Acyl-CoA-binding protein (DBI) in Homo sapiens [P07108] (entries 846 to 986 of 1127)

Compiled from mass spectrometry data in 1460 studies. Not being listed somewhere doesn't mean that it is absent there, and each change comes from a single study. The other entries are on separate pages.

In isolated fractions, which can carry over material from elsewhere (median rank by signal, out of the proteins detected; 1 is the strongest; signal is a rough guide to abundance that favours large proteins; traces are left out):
- amniotic mesenchymal stem cells, culture medium [no. 180 of 970 (1 study)]
- WI-26 fibroblasts, culture medium [no. 260 of 2000 (1 study)]
- neuroblastoma tumoroids, culture medium [no. 200 of 1200 (1 study)]
- spinal cord, synaptoneurosomes [no. 440 of 5500 (1 study)]
- amniotic epithelial cells, culture medium [no. 180 of 890 (1 study)]
- bone marrow mesenchymal stem cells, culture medium [no. 190 of 870 (1 study)]
- breast cancer cell lines, culture medium [no. 250 of 1500 (1 study)]
- KM12L4a cells, culture medium [no. 350 of 2700 (1 study)]
- THP-1 cells, culture medium [no. 300 of 2000 (1 study)]
- HS-5 cells, culture medium [no. 300 of 1900 (1 study)]
- OMM2.5 cells, extracellular vesicles [no. 280 of 1600 (1 study)]
- white matter, extracellular vesicles [no. 440 of 3500 (1 study)]
- MDA-MB-231 cells, cytosol [no. 480 of 4200 (1 study)]
- pancreatic stellate cells, culture medium [no. 340 of 2100 (1 study)]
- fibroblasts, culture medium [no. 270 of 1300 (1 study)]
- induced pluripotent stem cells, culture medium [no. 300 of 1600 (1 study)]
- HEK293 cells, cytosol [no. 450 of 3500 (1 study)]
- angular gyrus, sarkosyl-insoluble fraction [no. 480 of 4000 (1 study)]
- MCF10A cells, extracellular vesicles [no. 350 of 2100 (1 study)]
- MDA-MB-231 cells, extracellular vesicles [no. 350 of 2000 (1 study)]
- LoVo cells, culture medium [no. 370 of 2100 (1 study)]
- HCT116 cells, culture medium [no. 400 of 2500 (1 study)]
- amniotic fluid, depleted of abundant proteins (Homo sapiens with Human cytomegalovirus) [no. 260 of 960 (1 study)]
- NB-EBC1 cells, plasma membrane [no. 590 of 5000 (1 study)]
- cancer-associated fibroblasts, culture medium [no. 540 of 4100 (1 study)]
- iPSC-derived astrocytes, extracellular vesicles [no. 510 of 3600 (1 study)]
- HCT116 cells, cytoplasm [no. 480 of 3200 (1 study)]
- fibroblasts, cytosol [no. 680 of 6100 (1 study)]
- iPSC-derived astrocytes, culture medium [no. 490 of 3100 (1 study)]
- LN-308 cells, culture medium [no. 280 of 1100 (1 study)]
- fibroblasts, cytosol (Homo sapiens with Murine respirovirus) [no. 680 of 5900 (1 study)]
- mesenchymal stem cells, culture medium [no. 280 of 950 (1 study)]
- amniotic fluid, extracellular vesicles [no. 520 of 3400 (3 studies, 350 to 940)]
- HT-29 cells, culture medium [no. 420 of 2200 (1 study)]
- liver, low-speed pellet [no. 550 of 3600 (1 study)]
- brain white matter, myelin [no. 630 of 4600 (1 study)]
- glioblastoma cells, culture medium [no. 450 of 2300 (2 studies, 270 to 630)]
- colorectal cancer organoids, culture medium [no. 570 of 3700 (1 study)]
- iPSC-derived astrocytes, extracellular vesicles (Homo sapiens with JC polyomavirus) [no. 600 of 3600 (1 study)]
- adipocytes, culture medium [no. 400 of 1600 (1 study)]
- cardiac progenitor cells, extracellular vesicles [no. 370 of 1300 (1 study)]
- MDS-L cells, nucleus [no. 510 of 2400 (1 study)]
- Brodmann area 39 cortex, sarkosyl-insoluble fraction [no. 360 of 1200 (1 study)]
- cerebral cortex, synaptoneurosomes [no. 770 of 5400 (1 study)]
- BxPC-3 cells, culture medium [no. 540 of 2600 (1 study)]
- skin, cellular extract [no. 410 of 1500 (1 study)]
- SH-SY5Y cells, plasma membrane [no. 720 of 4600 (1 study)]
- MDA-MB-468 cells, culture medium [no. 540 of 2400 (1 study)]
- Man-13 embryonic stem cells, culture medium [no. 540 of 2300 (1 study)]
- 16HBE14o- cells, microvesicles (Homo sapiens with Mycobacteroides abscessus) [no. 770 of 4500 (1 study)]
- COLO 205 cells, culture medium [no. 550 of 2200 (1 study)]
- HEK293 cells, culture medium [no. 590 of 2500 (1 study)]
- HCT116 cells, membranes [no. 750 of 3800 (1 study)]
- liver, microsomes [no. 780 of 3800 (1 study)]
- mesenchymal stromal cells, extracellular vesicles [no. 600 of 2200 (1 study)]
- BLaER1 cells, chromatin [no. 890 of 4800 (1 study)]
- HT-29 cells, extracellular vesicles [no. 630 of 2300 (1 study)]
- ASC52telo cells, extracellular vesicles [no. 800 of 3700 (1 study)]
- MEG-01 cells, secretome [no. 640 of 2300 (1 study)]
- neuroblastoma xenograft, plasma membrane [no. 870 of 4300 (1 study)]
- NBL-S cells, plasma membrane [no. 940 of 4800 (1 study)]
- HEK293T cells, extracellular vesicles [no. 800 of 3400 (2 studies, 730 to 870)]
- HNSCC cell lines, culture medium [no. 810 of 3000 (1 study)]
- KG-1a cells, SMA-resistant membranes [no. 770 of 2700 (1 study)]
- naive pluripotent stem cells, chromatin [no. 1200 of 5600 (1 study)]
- NLF cells, plasma membrane [no. 1000 of 4300 (1 study)]
- SK-N-BE(2)-C cells, plasma membrane [no. 1100 of 4900 (1 study)]
- engineered vascular tissue, soluble extract [no. 1400 of 8100 (1 study)]
- HCT116 cells, nucleus [no. 990 of 3500 (1 study)]
- HEK293 cells, soluble fraction [no. 1100 of 4200 (1 study)]
- nasal epithelial cells, mucus [no. 1100 of 4000 (1 study)]
- foreskin fibroblasts, cytoplasm [no. 1700 of 5900 (1 study)]

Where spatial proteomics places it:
- cytosol (UniProt gives endoplasmic reticulum and Golgi) [U2OS cells, NCI-H1568 cells, NCI-H1975 cells, NCI-H727 cells, Flp-In 293 cells, HFFF2 cells, HEK293 cells, SGBS adipocytes, iNeurons, A549 cells]

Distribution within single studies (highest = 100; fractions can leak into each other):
- haematopoietic and lymphoid cancer cell lines 100, skin cancer cell lines 49, large intestine cancer cell lines 45, breast cancer cell lines 41, down to upper aerodigestive tract cancer cell lines 15
- HCC1569 cells 100, SK-BR-3 cells 86, MCF7 cells 80, LCC2 cells 72, down to HCC1187 cells 49
- hepatocytes 100, Kupffer cells 48, liver sinusoidal endothelial cells 12, hepatic stellate cells 7
- embryonic stem cells 100, embryoid bodies 88, foreskin fibroblasts 49
- embryoid bodies 100, embryonic stem cells 80, foreskin fibroblasts 40
- T47D cells 100, BT-20 cells 70, HCC1937 cells 59, MCF7 cells 54, down to MDA-MB-415 cells 13
- Mono-Mac-6 cells 100, THP-1 cells 98, OCI-AML2 cells 92, U-937 cells 86, down to UT-7 cells 12
- SK-MEL-1 cells 100, G-361 cells 52, SK-MEL-3 cells 43, SH-4 cells 39, down to RPMI-7951 cells 16
- COR-L24 cells 100, TT cells 49, SU.86.86 cells 39, KYSE-270 cells 29
- foreskin fibroblasts 100, embryonic stem cells 39, 2102Ep cells 29
- adipocytes 100, white adipose tissue 36, stromal vascular fraction 14
- Huh7 cells 100, SNU-387 cells 69, Hep3B cells 68, PH5CH hepatocytes 49, down to HLF cells 12
- MCF7 cells 100, NCI-H2030 cells 46, BLM cells 43, A431 cells 38, down to SK-MEL-147 cells 18
- SW1990 cells 100, HPAC cells 93, AsPC-1 cells 56, Panc 10.05 cells 53, down to MIA PaCa-2 cells 28
- Huh7 cells 100, SNU-387 cells 68, Hep3B cells 68, PH5CH cells 48, down to HLF cells 12
- PANC-1 cells 100, PANC-1 and stellate cell co-culture 96
- JHOC-5 cells 100, CaOV3 cells 90, OVSAHO cells 76, KURAMOCHI cells 67, down to NIH:OVCAR-3 cells 39
- red blood cells 100, reticulocytes 27, bone marrow reticulocytes 10
- fractions of neural stem cells: cytosol 100, whole 74, nucleus 32
- fractions of MDA-MB-231 cells: large extracellular vesicles 100, blebbisomes 76, small extracellular vesicles 43, motile vesicles 39

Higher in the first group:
- vemurafenib (24 h) vs untreated [human A375 melanoma cells]: 1.7x (n=3)
- 3D culture vs 2D adherent culture, control shGFP cells [human A673 Ewing sarcoma cells]: 1.7x (n=3)
- about 31-33 weeks vs about 20 weeks of gestation [albumin-depleted amniotic fluid from pregnant women]: 1.5x (n=7)
- 24 h after induction vs uninduced, both DMSO vehicle [chromatin fraction of human BLaER1 cells]: 3.2x (n=3)
- activated platelet-rich plasma vs platelet-poor plasma [blood plasma fractions of elderly patients after depletion of abundant proteins]: 2.4x (n=32)
- SARS-CoV-2 infection (24 h) vs mock [human Calu-3 cells]: 2.4x (n=3)
- hESC-macrophage engraftment vs no macrophages, day 3 [engineered cardiac microtissues from human embryonic stem cell-derived cardiomyocytes and fibroblasts]: 2.9x (n=7)
- hESC-macrophage engraftment vs no macrophages, day 14 [engineered cardiac microtissues from human embryonic stem cell-derived cardiomyocytes and fibroblasts]: 1.7x (n=9)
- day 43 vs day 0 of differentiation [human cerebral organoids derived from stem cells]: 1.4x (n=4)
- day 70 vs day 0 of differentiation [human cerebral organoids derived from stem cells]: 1.9x (n=4)
- day 120 vs day 0 of differentiation [human cerebral organoids derived from stem cells]: 3.2x (n=4)
- differentiated cells vs stem cells [differentiated epithelial cells of human colon organoids grown in vitro vs stem cells of human colon organoids grown in vitro]: 1.6x (n=3)
- 1% O2 vs 20% O2 for 7 days [primary human coronary artery endothelial cells cultured for 7 days]: 1.7x (n=5)
- Plasmax vs DMEM culture medium [human CRL-1620 brain cancer cells]: 1.6x (n=3)
- conversion into adipocyte-like cells vs non-converted fibroblasts [normal human dermal fibroblasts cultured in vitro]: 2.2x (n=6)
- 90 days of differentiation vs undifferentiated stem cells [human neocortex-derived neuroepithelial stem cell cultures]: 1.9x (n=3)
- rosiglitazone vs solvent control [adipocytes differentiated in culture from stromal vascular fraction cells of human subcutaneous adipose tissue]: 2.2x (n=7)
- cerebral amyloid angiopathy vs non-demented controls (Braak 0-3) [frontal cortex tissue homogenates from human donors]: 1.7x (n=5)
- gefitinib-resistant HCC827/GR vs parental HCC827 [human HCC827 lung adenocarcinoma cells]: 2.7x (n=3)
- NDUFS2 knockout vs wild type [human HEK293T cells]: 1.8x (n=3)
- 14 days on 2D polystyrene vs day 0 [CD34-positive hematopoietic stem cells from mobilized peripheral blood of healthy donors, expanded in vitro]: 2.4x (n=4)
- 14 days on 3D PDMS scaffolds vs day 0 [CD34-positive hematopoietic stem cells from mobilized peripheral blood of healthy donors, expanded in vitro]: 2.6x (n=4)
- day 12 of HC3X differentiation vs day 0 undifferentiated [human induced pluripotent stem cells undergoing hepatogenic differentiation]: 2.4x (n=4)
- day 20 of HC3X differentiation vs day 0 undifferentiated [human induced pluripotent stem cells undergoing hepatogenic differentiation]: 2.1x (n=4)
- sodium butyrate (0.5 mM, 5 days) vs undifferentiated [human HL-60 clone 15 cells]: 2x (n=4)
- sodium butyrate plus IL-5 (5 days) vs undifferentiated [human HL-60 clone 15 cells]: 2x (n=4)
- 25 µM mitragynine (24 h) vs DMSO vehicle [human HT-29 colorectal adenocarcinoma cells]: 3.1x (n=5)
- Inflachromene (5 days) vs untreated [proliferative early-passage human IMR90 lung fibroblasts]: 2.1x (n=3)
- serum starvation (0.01% FBS, 1 day) vs complete medium [proliferative early-passage human IMR90 lung fibroblasts]: 1.7x (n=3)
- ATP6V1E1 knockdown vs non-targeting control [lysosomes isolated by Lyso-IP from human K562 CRISPRi cells (total lysosomal extract)]: 2.7x (n=3)
- differentiation day 3 (72 h) vs proliferating myoblasts (day -1) [immortalized human KM155C25 skeletal muscle satellite cells]: 1.5x (n=3)
- differentiation day 4 (96 h) vs proliferating myoblasts (day -1) [immortalized human KM155C25 skeletal muscle satellite cells]: 1.9x (n=3)
- 10 nM R1881 vs ethanol vehicle [human LNCaP cells grown in charcoal-stripped serum medium]: 2.8x (n=3)
- M1 macrophages vs monocytes [monocyte-derived myeloid cells from healthy human blood donors vs monocytes from healthy human blood donors]: 3.4x (n=3)
- M2 macrophages vs monocytes [monocyte-derived myeloid cells from healthy human blood donors vs monocytes from healthy human blood donors]: 3.9x (n=3)
- palbociclib (7 days) vs DMSO, in serum-containing medium [human MDA-MB-231 breast cancer cells]: 1.5x (n=2)
- palbociclib (7 days) vs DMSO [serum-free culture medium of human MDA-MB-231 breast cancer cells]: 2x (n=3)
- formalin-fixed paraffin-embedded vs fresh frozen preservation [WHO grade I meningioma tumour tissue from patients]: 1.8x (n=8)
- PMA (96 h) vs untreated [human MO3.13 oligodendroglial cell line]: 2x (n=3)
- doxycycline-induced CDS2 knockout vs DMSO vehicle [human OMM2.5 uveal melanoma cells expressing Cas9 with a doxycycline-inducible CDS2 sgRNA]: 1.6x (n=3)
- RMC-7977 (168 h) vs DMSO [human PANC-1 pancreatic cancer cells]: 3.1x (n=3)
- sotorasib plus JWJ-01-306 vs sotorasib alone (5 days) [human pancreatic ductal adenocarcinoma cells]: 1.6x (n=3)
- day 59 duct-like organoids vs day 13 pancreatic progenitors [pancreatic cells differentiated in vitro from human embryonic stem cell line HUES8]: 2x (n=3)
- PDGFB vs DMSO [conditioned medium of human pancreatic stellate cells]: 1.9x (n=3)
- long-term zinc treatment vs untreated [human PC-3 prostate cancer cells]: 1.8x (n=3)
- olaparib plus abiraterone (24 h) vs untreated [patient-derived organoids from metastatic prostate cancer (line B110L)]: 1.8x (n=2)
- STAU1 knockdown vs control [human RD embryonal rhabdomyosarcoma cells]: 2.3x (n=3)
- erythrocytes vs circulating reticulocytes [human erythrocytes isolated from peripheral blood vs human circulating reticulocytes isolated from peripheral blood]: 3.3x (n=4)